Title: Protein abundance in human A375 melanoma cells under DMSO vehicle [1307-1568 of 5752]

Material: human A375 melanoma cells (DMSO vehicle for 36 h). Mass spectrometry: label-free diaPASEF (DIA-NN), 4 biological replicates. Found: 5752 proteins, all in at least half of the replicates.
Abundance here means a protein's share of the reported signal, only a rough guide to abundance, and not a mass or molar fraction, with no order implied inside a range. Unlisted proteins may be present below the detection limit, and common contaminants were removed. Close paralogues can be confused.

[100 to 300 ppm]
Protein AATF (AATF); 3-ketoacyl-CoA thiolase, peroxisomal (ACAA1); Acireductone dioxygenase (ADI1); ADP-ribosylhydrolase ARH3 (ADPRS); ATPase family gene 2 protein homolog A (AFG2A); Adenylate kinase 4, mitochondrial (AK4); Aflatoxin B1 aldehyde reductase member 2 (AKR7A2); Aldehyde dehydrogenase family 16 member A1 (ALDH16A1); Alpha-aminoadipic semialdehyde dehydrogenase (ALDH7A1); 4-trimethylaminobutyraldehyde dehydrogenase (ALDH9A1); Annexin A7 (ANXA7); AP-1 complex subunit beta-1 (AP1B1); AP-1 complex subunit gamma-1 (AP1G1); ADP-ribosylation factor 6 (ARF6); Brefeldin A-inhibited guanine nucleotide-exchange protein 2 (ARFGEF2); Aspartyl/asparaginyl beta-hydroxylase (ASPH); Plasma membrane calcium-transporting ATPase 1 (ATP2B1); ATP synthase F(0) complex subunit e, mitochondrial (ATP5ME); V-type proton ATPase subunit B, brain isoform (ATP6V1B2); V-type proton ATPase subunit E 1 (ATP6V1E1); Ataxin-10 (ATXN10); Late secretory pathway protein AVL9 homolog (AVL9).
BAG family molecular chaperone regulator 3 (BAG3); Large proline-rich protein BAG6 (BAG6); Tyrosine-protein kinase BAZ1B (BAZ1B); Pre-mRNA-splicing factor SPF27 (BCAS2); Ribosome biogenesis protein BOP1 (BOP1); BRO1 domain-containing protein BROX (BROX); Caldesmon (CALD1); Calpain-1 catalytic subunit (CAPN1); Probable cysteine--tRNA ligase, mitochondrial (CARS2); PAT complex subunit CCDC47 (CCDC47); CD2-associated protein (CD2AP); CUGBP Elav-like family member 1 (CELF1); Cell surface hyaluronidase CEMIP2 (CEMIP2); Chromodomain-helicase-DNA-binding protein 1-like (CHD1L); Calcium homeostasis endoplasmic reticulum protein (CHERP); Charged multivesicular body protein 4b (CHMP4B); Cold-inducible RNA-binding protein (CIRBP); Cytoskeleton-associated protein 5 (CKAP5); ATP-dependent Clp protease proteolytic subunit, mitochondrial (CLPP); Clathrin light chain B (CLTB); Clustered mitochondria protein homolog (CLUH); COP9 signalosome complex subunit 2 (COPS2).
COP9 signalosome complex subunit 4 (COPS4); COP9 signalosome complex subunit 8 (COPS8); Oxygen-dependent coproporphyrinogen-III oxidase, mitochondrial (CPOX); Adapter molecule crk (CRK); Quinone oxidoreductase (CRYZ); C-terminal-binding protein 1 (CTBP1); Cathepsin Z (CTSZ); Cullin-4A (CUL4A); Cytochrome c1, heme protein, mitochondrial (CYC1); Small ribosomal subunit protein mS29 (DAP3); Probable ATP-dependent RNA helicase DDX47 (DDX47); Dimethyladenosine transferase (DIMT1); Dihydrolipoyl dehydrogenase, mitochondrial (DLD); DnaJ homolog subfamily B member 11 (DNAJB11); DnaJ homolog subfamily C member 13 (DNAJC13); Dynamin-3 (DNM3); Cytoplasmic dynein 1 intermediate chain 2 (DYNC1I2); Proteasome adapter and scaffold protein ECM29 (ECPAS); Translation initiation factor eIF2B subunit beta (EIF2B2); ELMO domain-containing protein 2 (ELMOD2); Ribosomal RNA small subunit methyltransferase NEP1 (EMG1); Protein enabled homolog (ENAH).
Enolase-phosphatase E1 (ENOPH1); Erythrocyte membrane protein band 4.1 like 2 (EPB41L2); Endoplasmic reticulum aminopeptidase 1 (ERAP1); Erlin-2 (ERLIN2); ERO1-like protein alpha (ERO1A); Persulfide dioxygenase ETHE1, mitochondrial (ETHE1); Exosome complex component RRP45 (EXOSC9); FAS-associated factor 2 (FAF2); Constitutive coactivator of PPAR-gamma-like protein 1 (FAM120A); Protein FAM3C (FAM3C); F-box only protein 22 (FBXO22); Peptidyl-prolyl cis-trans isomerase FKBP11 (FKBP11); Protein flightless-1 homolog (FLII); Leucine-rich repeat transmembrane protein FLRT3 (FLRT3); RNA-binding protein FXR1 (FXR1); Cyclin-G-associated kinase (GAK); Polypeptide N-acetylgalactosaminyltransferase 2 (GALNT2); GTPase-activating protein and VPS9 domain-containing protein 1 (GAPVD1); Transcriptional repressor p66-alpha (GATAD2A); Glycine cleavage system H protein, mitochondrial (GCSH); Gamma-glutamylcyclotransferase (GGCT); Gamma-glutamyl hydrolase (GGH).
Glutaminase kidney isoform, mitochondrial (GLS); Glycerol-3-phosphate acyltransferase 3 (GPAT3); Retinoic acid-induced protein 3 (GPRC5A); GrpE protein homolog 1, mitochondrial (GRPEL1); G-rich sequence factor 1 (GRSF1); General transcription factor IIF subunit 2 (GTF2F2); Haloacid dehalogenase-like hydrolase domain-containing 5 (HDHD5); Beta-hexosaminidase subunit beta (HEXB); Protein HEXIM1 (HEXIM1); Helicase-like transcription factor (HLTF); High mobility group nucleosome-binding domain-containing protein 4 (HMGN4); Heterochromatin protein 1-binding protein 3 (HP1BP3); Insulin-degrading enzyme (IDE); Scaffold protein ILK (ILK); Probable E3 ubiquitin-protein ligase IRF2BPL (IRF2BPL); Integrin beta-1 (ITGB1); Integrin beta-5 (ITGB5); Protein jagunal homolog 1 (JAGN1); Kinesin-like protein KIF22 (KIF22); Kinesin-like protein KIF2A (KIF2A); Kinesin light chain 1 (KLC1); Importin subunit alpha-4 (KPNA3).
Importin subunit alpha-7 (KPNA6); Keratin, type I cytoskeletal 18 (KRT18); Lysosome-associated membrane glycoprotein 1 (LAMP1); Ragulator complex protein LAMTOR1 (LAMTOR1); La-related protein 4 (LARP4); Leucine--tRNA ligase, mitochondrial (LARS2); Ribosomal biogenesis protein LAS1L (LAS1L); Galectin-3-binding protein (LGALS3BP); DNA ligase 3 (LIG3); LIM domain and actin-binding protein 1 (LIMA1); Protein ERGIC-53 (LMAN1); U6 snRNA-associated Sm-like protein LSm3 (LSM3); Leukotriene A-4 hydrolase (LTA4H); RRM domain-containing protein (M0QYT0); Melanoma-associated antigen C2 (MAGEC2); Myristoylated alanine-rich C-kinase substrate (MARCKS); Cell surface glycoprotein MUC18 (MCAM); NAD-dependent malic enzyme, mitochondrial (ME2); Mediator of RNA polymerase II transcription subunit 13-like (MED13L); Mediator of RNA polymerase II transcription subunit 20 (MED20); Calcium uptake protein 2, mitochondrial (MICU2); Protein AF1q (MLLT11).
U3 small nucleolar ribonucleoprotein protein MPP10 (MPHOSPH10); M-phase phosphoprotein 8 (MPHOSPH8); Large ribosomal subunit protein mL49 (MRPL49); Small ribosomal subunit protein mS22 (MRPS22); Metastasis-associated protein MTA3 (MTA3); Myeloid-derived growth factor (MYDGF); N-alpha-acetyltransferase 10 (NAA10); NAD kinase 2, mitochondrial (NADK2); Alpha-soluble NSF attachment protein (NAPA); Condensin complex subunit 3 (NCAPG); Nuclear cap-binding protein subunit 2 (NCBP2); Protein NDRG2 (NDRG2); NADH dehydrogenase [ubiquinone] 1 alpha subcomplex subunit 11 (NDUFA11); NADH dehydrogenase [ubiquinone] 1 alpha subcomplex subunit 9, mitochondrial (NDUFA9); NADH dehydrogenase [ubiquinone] 1 alpha subcomplex assembly factor 2 (NDUFAF2); NADH dehydrogenase [ubiquinone] 1 beta subcomplex subunit 1 (NDUFB1); NADH dehydrogenase [ubiquinone] 1 beta subcomplex subunit 4 (NDUFB4); NADH dehydrogenase [ubiquinone] iron-sulfur protein 2, mitochondrial (NDUFS2); Na(+)/H(+) exchange regulatory cofactor NHE-RF1 (NHERF1); Glycylpeptide N-tetradecanoyltransferase 1 (NMT1); BOS complex subunit NOMO1 (NOMO1); Nitric oxide synthase-interacting protein (NOSIP).
Nardilysin (NRDC); Ribosome biogenesis protein NSA2 homolog (NSA2); Cytosolic Fe-S cluster assembly factor NUBP2 (NUBP2); Nuclear pore complex protein Nup50 (NUP50); Prolyl 4-hydroxylase subunit alpha-1 (P4HA1); Protein kinase C and casein kinase substrate in neurons protein 3 (PACSIN3); Polyadenylate-binding protein-interacting protein 1 (PAIP1); Bifunctional 3'-phosphoadenosine 5'-phosphosulfate synthase 2 (PAPSS2); Sister chromatid cohesion protein PDS5 homolog A (PDS5A); Proline-, glutamic acid- and leucine-rich protein 1 (PELP1); Phosphoglucomutase-1 (PGM1); Membrane-associated progesterone receptor component 2 (PGRMC2); Peptidyl-prolyl cis-trans isomerase NIMA-interacting 4 (PIN4); Pirin (PIR); Phosphatidylinositol transfer protein beta isoform (PITPNB); Presequence protease, mitochondrial (PITRM1); 1-phosphatidylinositol 4,5-bisphosphate phosphodiesterase gamma-1 (PLCG1); Mitochondrial-processing peptidase subunit alpha (PMPCA); Pinin (PNN); RNA-binding protein PNO1 (PNO1); Polyribonucleotide nucleotidyltransferase 1, mitochondrial (PNPT1); DNA-directed RNA polymerases I and III subunit RPAC1 (POLR1C).
Amidophosphoribosyltransferase (PPAT); Liprin-beta-1 (PPFIBP1); Peptidyl-prolyl cis-trans isomerase E (PPIE); Peptidyl-prolyl cis-trans isomerase-like 1 (PPIL1); Serine/threonine-protein phosphatase 5 (PPP5C); Polyglutamine-binding protein 1 (PQBP1); PRA1 family protein 2 (PRAF2); cAMP-dependent protein kinase catalytic subunit alpha (PRKACA); Protein kinase C delta type (PRKCD); U4/U6 small nuclear ribonucleoprotein Prp31 (PRPF31); Pre-mRNA-processing factor 40 homolog A (PRPF40A); Pre-mRNA-processing factor 6 (PRPF6); Ribose-phosphate pyrophosphokinase 1 (PRPS1); Proteasome inhibitor PI31 subunit (PSMF1); Pumilio homolog 3 (PUM3); Pseudouridylate synthase 7 homolog (PUS7); Pyrroline-5-carboxylate reductase 1, mitochondrial (PYCR1); RNA-binding protein Raly (RALY); RNA-binding protein 10 (RBM10); RNA-binding protein 15 (RBM15); RNA-binding protein 25 (RBM25); RNA-binding protein 4 (RBM4).
Recombining binding protein suppressor of hairless (RBPJ); RNA 3'-terminal phosphate cyclase-like protein (RCL1); Receptor expression-enhancing protein 5 (REEP5); Replication factor C subunit 2 (RFC2); Replication factor C subunit 4 (RFC4); mRNA cap guanine-N(7) methyltransferase (RNMT); Ribosomal protein eL22-like (RPL22L1); Ribonucleoside-diphosphate reductase large subunit (RRM1); Ribosomal RNA-processing protein 7 homolog A (RRP7A); RNA transcription, translation and transport factor protein (RTRAF); Protein SAAL1 (SAAL1); Succinate dehydrogenase [ubiquinone] flavoprotein subunit, mitochondrial (SDHA); SEC14-like protein 2 (SEC14L2); Protein transport protein Sec24C (SEC24C); Splicing factor 3B subunit 6 (SF3B6); SH3KBP1-binding protein 1 (SHKBP1); Electrogenic aspartate/glutamate antiporter SLC25A13, mitochondrial (SLC25A13); SWI/SNF-related matrix-associated actin-dependent regulator of chromatin subfamily A member 4 (SMARCA4); SWI/SNF complex subunit SMARCC2 (SMARCC2); SWI/SNF-related matrix-associated actin-dependent regulator of chromatin subfamily E member 1 (SMARCE1); Structural maintenance of chromosomes protein 4 (SMC4); Sterol O-acyltransferase 1 (SOAT1).
SPARC (SPARC); Signal recognition particle receptor subunit alpha (SRPRA); Signal transducer and activator of transcription 1-alpha/beta (STAT1); E3 ubiquitin-protein ligase CHIP (STUB1); Syntaxin-4 (STX4); Succinate--CoA ligase [GDP-forming] subunit beta, mitochondrial (SUCLG2); Inactive C-alpha-formylglycine-generating enzyme 2 (SUMF2); Small ubiquitin-related modifier 1 (SUMO1); TBC1 domain family member 15 (TBC1D15); Tubulin-specific chaperone E (TBCE); F-box-like/WD repeat-containing protein TBL1XR1 (TBL1XR1); Transcription elongation regulator 1 (TCERG1); Transcription factor 12 (TCF12); Testis-expressed protein 10 (TEX10); Dimethyladenosine transferase 2, mitochondrial (TFB2M); Mitochondrial import inner membrane translocase subunit Tim23 (TIMM23/TIMM23B); TIP41-like protein (TIPRL); Transmembrane protein 43 (TMEM43); Tropomodulin-3 (TMOD3); Target of EGR1 protein 1 (TOE1); Mitochondrial import receptor subunit TOM7 homolog (TOMM7); Trafficking protein particle complex subunit 1 (TRAPPC1).
Multifunctional methyltransferase subunit TRM112-like protein (TRMT112); Tetratricopeptide repeat protein 1 (TTC1); Tubulin--tyrosine ligase-like protein 12 (TTLL12); Tubulin beta-2A chain (TUBB2A); Tubulin gamma-1 chain (TUBG1); Ubiquitin-like modifier-activating enzyme 6 (UBA6); Nucleolar transcription factor 1 (UBTF); Ubiquitin-fold modifier 1 (UFM1); Cytochrome b-c1 complex subunit 9 (UQCR10); Vasodilator-stimulated phosphoprotein (VASP); Vacuolar protein sorting-associated protein 29 (VPS29); Vacuolar protein sorting-associated protein VTA1 homolog (VTA1); WD repeat-containing protein 18 (WDR18); WD repeat-containing protein 36 (WDR36); WD repeat-containing protein 75 (WDR75); Methylosome protein WDR77 (WDR77); Xaa-Pro aminopeptidase 1 (XPNPEP1); YTH domain-containing family protein 2 (YTHDF2); Zinc finger CCCH domain-containing protein 15 (ZC3H15); Cytoplasmic 60S subunit biogenesis factor ZNF622 (ZNF622).